Title: VITISV_003070 (Uridine 5'-monophosphate synthase) in Vitis vinifera

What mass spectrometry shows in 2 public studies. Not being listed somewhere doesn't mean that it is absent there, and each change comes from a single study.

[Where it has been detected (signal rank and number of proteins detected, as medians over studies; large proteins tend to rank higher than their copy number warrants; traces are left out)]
  leaf petiole (Vitis vinifera with Grapevine red blotch virus) | no. 580 of 4000 (1 study)
  leaf petiole | no. 710 of 3900 (1 study)
  leaf | no. 890 of 2900 (1 study)
  berry skin | no. 530 of 1000 (1 study)
  leaf (Vitis vinifera with Grapevine red blotch virus) | no. 950 of 3000 (1 study)
  berry skin (Vitis vinifera with Vitis berlandieri with Vitis riparia) | no. 650 of 1000 (1 study)
  young leaf (Vitis vinifera with Grapevine red blotch virus) | no. 1500 of 2400 (1 study)
  young leaf | no. 1500 of 2400 (1 study)